== Small-molecule metabolites in rat ileum after 24-hour fasting and oral saline ==

Adult male rats were fasted for 24 hours and given saline by mouth, and the ileum, the last segment of the small intestine, was taken one hour later. Metabolites were measured by gas chromatography–mass spectrometry after chemical derivatization. This is the untreated reference for a study of whether metformin blocks diamine oxidase, which degrades putrescine in the gut.

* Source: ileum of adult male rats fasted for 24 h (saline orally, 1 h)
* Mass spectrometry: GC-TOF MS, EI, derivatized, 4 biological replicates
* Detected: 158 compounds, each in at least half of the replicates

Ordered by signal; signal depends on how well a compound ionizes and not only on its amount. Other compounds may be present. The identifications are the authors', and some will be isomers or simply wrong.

* Alanine
* Leucine
* Stearic acid
* Ethanolamine
* Glycerol
* Glutamic acid
* Proline
* Valine
* Serine
* Pyroglutamic acid
* Isoleucine
* Cholesterol
* Aspartic acid
* Glycine
* p-Cresol
* Creatinine
* Arachidonic acid
* Lactic acid
* myo-Inositol
* Phosphate
* Taurine
* Threonine
* Ribose
* Phenylalanine
* Uracil
* Glucose
* Tyrosine
* 3-Hydroxybutyric acid
* Uric acid
* Methionine
* Lysine
* Glutamine
* Urea
* Myristic acid
* Cysteine
* Oleic acid
* Tryptophan
* Xanthine
* Dehydroascorbic acid
* Ornithine
* Citric acid
* Palmitoleic acid
* Glyceric acid
* Nicotinamide
* Malic acid
* N-Methylalanine
* Mannose
* trans-4-Hydroxyproline
* Aminomalonic acid
* Fumaric acid
* Asparagine
* Phenylethylamine
* Hexuronic acid
* Fructose
* N-Acetylhexosamine
* Lauric acid
* Glycerol 3-phosphate
* Heptadecanoic acid
* MG 16:0
* Pentadecanoic acid
* Ethanolamine phosphate
* Sorbitol
* Docosahexaenoic acid
* Hypoxanthine
* Pelargonic acid
* Xylitol
* Arachidic acid
* Ala-Ala
* 6-Deoxyglucose
* Benzoic acid
* 2-Hydroxybutyric acid
* Threonic acid
* 1,5-Anhydroglucitol
* beta-Alanine
* N-Acetylgalactosamine
* Methionine sulfoxide
* Fucose
* Hexitol
* Oxalic acid
* Cystine
* Sulfuric acid
* Behenic acid
* Nicotinic acid
* Glycolic acid
* Uridine
* Dihydroxyacetone
* Xylose
* Nonadecanoic acid
* Citrulline
* 2,5-Dihydroxypyrazine
* Pyrophosphate
* Isoheptadecanoic acid
* Thymine
* Putrescine
* Batyl alcohol
* Glycerol 3-galactoside
* 1,3-Propanediol
* Lyxitol
* 5-Aminovaleric acid
* 5-Methoxytryptamine
* Orotic acid
* Shikimic acid
* Succinic semialdehyde
* Ribitol
* Chimyl alcohol
* Inosine
* alpha-Tocopherol
* Parabanic acid
* Pseudouridine
* 4-Hydroxybutyric acid
* Pantothenic acid
* Capric acid
* Ribonic acid
* Allantoic acid
* 2-Deoxytetronic acid
* N-Acetylaspartic acid
* 2-Pyrrolidinone
* Hydroxycarbamic acid
* Ascorbic acid
* Pentonic acid
* Inositol 4-phosphate
* 2-Ketoisocaproic acid
* 3-Aminoglutaric acid
* Spermidine
* Glycyl-Tyrosine
* UDP-glucuronic acid
* Erythrono-1,4-lactone
* Isothreonic acid
* Linoleic acid
* Glucose 6-phosphate
* Pentono-1,4-lactone
* Phosphoethanolamine
* Cholestanol
* Fructose 6-phosphate
* Xanthosine
* Glycerol 2-phosphate
* AMP
* Bisphosphoglyceric acid
* Erythrose
* Lignoceric acid
* Gondoic acid
* Cytosine
* Gluconic acid
* CMP
* Cysteinylglycine
* Squalene
* Hexonic acid
* Hexose 6-phosphate
* 2-Oxoglutaric acid
* Adenosine
* Sucrose
* N-Acetylglutamic acid
* 2-Hydroxyglutaric acid
* Cytidine
* MG 14:0
* UDP-N-acetylglucosamine
* Fructose 1-phosphate
* Guanosine

Free amino acids, especially alanine, leucine, valine, proline and isoleucine, are among the strongest signals. Membrane lipids such as stearic acid and cholesterol also rank high. The bacterial metabolite p-cresol is prominent, as expected in a lumen-containing segment of distal small intestine.